Plasma lipids of rats on a high-fat versus a low-fat control diet, after a meal

After a single meal, plasma was taken by cardiac puncture from rats fed a high-fat diet and from rats fed a low-fat control diet. Lipids were compared by positive-mode LC-MS. Postprandial plasma combines chylomicron lipids from the meal with lipoproteins made by the liver, so both the diet's fat composition and the animals' metabolism shape the profile.

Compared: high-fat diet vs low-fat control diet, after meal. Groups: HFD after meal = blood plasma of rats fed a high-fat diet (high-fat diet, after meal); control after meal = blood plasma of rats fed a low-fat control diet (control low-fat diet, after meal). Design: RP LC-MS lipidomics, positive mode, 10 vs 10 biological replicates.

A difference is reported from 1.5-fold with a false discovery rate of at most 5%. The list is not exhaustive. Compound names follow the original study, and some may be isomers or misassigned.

Of 429 compounds tested, 77 were higher and 83 lower in “HFD after meal” than in “control after meal”.

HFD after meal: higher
molecule,factor,replicates agreeing
DG 16:0_18:0,5.7x,10/10
DG 36:1,4.7x,10/10
TG 52:0,4.4x,10/10
TG 54:1,4.3x,10/10
DG 34:0,3.9x,10/10
DG 18:0_18:1,3.8x,10/10
TG 52:1,3.5x,10/10
TG 16:0_18:1_18:2;O2,3.4x,9/10
TG 16:0_18:0_18:0,3.4x,10/10
PC O-42:4,3.3x,10/10
TG 8:0_10:0_18:2,3.3x,10/10
TG 53:1,3.3x,10/10
CAR 18:0,3.2x,10/10
DG 34:1,3.1x,10/10
TG 18:0_19:0_18:1,2.8x,10/10
TG 16:0_18:2_18:2;O2,2.8x,9/10
PE O-18:1_22:5,2.6x,10/10
CAR 18:1,2.6x,10/10
TG 42:0,2.6x,10/10
PE 18:0_18:1,2.5x,10/10
CE 18:2;O,2.5x,9/10
TG 54:2,2.5x,10/10
TG 16:0_18:2_18:2;O,2.5x,10/10
PE O-18:1_20:3,2.4x,10/10
TG 50:0,2.4x,10/10
PE P-40:4 or PE O-40:5,2.4x,10/10
TG 14:0_14:0_16:0,2.3x,10/10
PC O-20:0_18:2,2.3x,10/10
TG 53:2,2.2x,10/10
CAR 18:2,2.2x,10/10
TG 18:0_18:0_18:1,2.2x,10/10
PC P-40:3 or PC O-40:4,2.2x,10/10
TG 51:1,2.1x,10/10
TG 54:0,2.1x,9/10
PE 18:0_18:2,2.1x,10/10
TG 56:4,2.1x,10/10
PC O-40:4,2x,10/10
PC 18:0_22:4,2x,10/10
TG 19:0_18:1_18:1,2x,10/10
TG 44:1,2x,10/10
TG 40:0,2x,10/10
Cer 42:0;O3,2x,10/10
SM 35:1;O2,2x,10/10
TG 18:1_18:2_18:2;O,1.9x,10/10
DG 40:5,1.9x,9/10
TG 18:0_20:4_22:4,1.9x,10/10
DG 16:0_18:2,1.9x,10/10
DG 18:1_22:4,1.9x,10/10
TG 55:2,1.9x,10/10
TG 55:3,1.9x,10/10
TG 18:1_18:2_18:1;O,1.9x,10/10
SM 44:1;O2,1.9x,10/10
DG 34:2,1.9x,10/10
TG 18:0_18:1_20:0,1.8x,10/10
TG 43:2;O,1.8x,9/10
TG 53:3,1.8x,10/10
TG 16:0_22:4_22:5,1.7x,10/10
PE O-18:1_20:4,1.7x,10/10
TG 56:0,1.7x,9/10
PC 16:0_18:0,1.7x,10/10
PC 35:3,1.7x,10/10
DG 18:1_18:2,1.7x,9/10
PC 18:0_18:3,1.7x,9/10
DG 36:2,1.7x,10/10
TG 16:0_17:0_18:0,1.7x,10/10
TG 54:3,1.6x,10/10
TG 56:2,1.6x,10/10
TG 18:1_20:3_22:6,1.6x,10/10
PC P-38:4 or PC O-38:5,1.6x,10/10
TG 58:5,1.6x,10/10
TG 42:1,1.6x,10/10
DG 36:3,1.6x,9/10
DG 36:4,1.6x,9/10
TG 58:6,1.6x,10/10
SM 36:2;O2,1.5x,10/10
TG 54:4,1.5x,10/10
PC P-38:3 or PC O-38:4,1.5x,10/10

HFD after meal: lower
name,factor,replicates agreeing
PC 40:9,11x,2/2
CE 16:1,11x,10/10
PC 38:7,8.3x,10/10
TG O-17:0_18:1_18:1,8.3x,9/9
PC 30:1,7.9x,10/10
TG O-19:1_18:0_18:0,7.2x,9/9
TG O-17:0_18:0_18:1,5.9x,10/10
TG 54:9,5.9x,10/10
PC 16:1_22:6,5.8x,10/10
TG O-18:1_18:0_18:1,5.2x,10/10
PC 40:7,5.1x,10/10
TG O-18:0_16:0_18:1,5x,10/10
PC O-32:0,4.6x,8/8
TG 18:2_16:3_18:3,4.4x,10/10
TG 58:12,4.3x,9/9
TG 54:8,4.1x,10/10
LPC 16:1,4x,10/10
TG 16:0_18:5_22:6,4x,9/9
TG 16:1_18:2_20:5,4x,10/10
CE 20:5,3.9x,10/10
TG 14:0_18:2_20:5,3.9x,10/10
TG 56:10,3.8x,10/10
PC 14:0_20:4,3.8x,10/10
PC 16:0_15:1,3.8x,9/10
PC 32:3,3.4x,10/10
PC 42:7,3.1x,10/10
TG 18:2_20:5_20:5,3x,10/10
TG O-52:2,3x,10/10
PC 34:3,2.9x,10/10
TG O-22:0_18:1_20:1,2.9x,10/10
PC 16:1_20:4,2.9x,10/10
TG 50:6,2.8x,10/10
PC 16:0_16:1,2.8x,10/10
PC 14:0_18:2,2.5x,10/10
TG 15:0_18:2_22:6,2.5x,10/10
TG O-18:0_16:0_18:0,2.4x,9/10
TG 16:0_18:1_16:3,2.4x,10/10
TG 51:5,2.4x,10/10
TG 52:6,2.4x,10/10
PI 40:6,2.4x,10/10
LacCer 18:1;O2/16:0,2.3x,10/10
TG 56:9,2.2x,10/10
TG O-18:0_18:1_18:1,2.2x,9/10
TG 18:2_20:5_22:6,2.2x,10/10
TG 23:0_18:2_18:2,2.2x,10/10
TG 16:0_22:6_22:6,2.1x,9/10
TG 49:3,2.1x,10/10
TG 54:7,2.1x,10/10
TG 50:5,2.1x,10/10
TG O-16:0_18:0_18:1,2.1x,9/10
TG 60:4,2x,9/10
PC 38:5,2x,10/10
TG O-22:0_18:0_18:1,2x,10/10
PC 36:5,2x,10/10
TG 62:4,2x,9/10
ST 29:1;O,1.9x,10/10
TG 64:4,1.9x,9/10
TG 48:3,1.9x,10/10
SE 29:1/20:4,1.9x,10/10
ST 28:1;O,1.9x,10/10
LPC 14:0,1.9x,10/10
TG 55:7,1.8x,10/10
TG 16:1_18:2_22:4,1.8x,10/10
TG 25:0_18:1_18:2,1.8x,9/10
TG 47:3,1.7x,10/10
SM 42:2;O2,1.7x,10/10
TG 16:0_18:2_30:1,1.7x,8/10
SM with a 24:1 acyl chain,1.7x,10/10
TG 48:4,1.7x,9/10
SM 42:4;O2,1.7x,9/10
TG 59:3,1.7x,9/10
Cer 42:2;O2,1.6x,9/10
TG 47:2,1.6x,10/10
Cer 18:1;O2/24:2,1.6x,9/10
PC 35:4,1.6x,10/10
TG 16:0_16:0_22:6,1.6x,10/10
LPC 20:3/0:0,1.6x,10/10
CE 18:3,1.6x,9/10
TG 18:2_18:3_22:6,1.6x,10/10
PC 42:2,1.5x,10/10
TG 62:3,1.5x,9/10
PE 22:6_16:0,1.5x,10/10
PC 42:6,1.5x,9/10

Saturated diacylglycerols and triacylglycerols such as DG 16:0_18:0, DG 34:0 and TG 52:0 were higher on the high-fat diet. Many lipids with 16:1, EPA or DHA acyl chains were lower, as were several ether-linked TGs such as TG O-17:0_18:1_18:1. Differences in the fatty acids supplied by each diet likely contribute alongside changes in desaturase activity.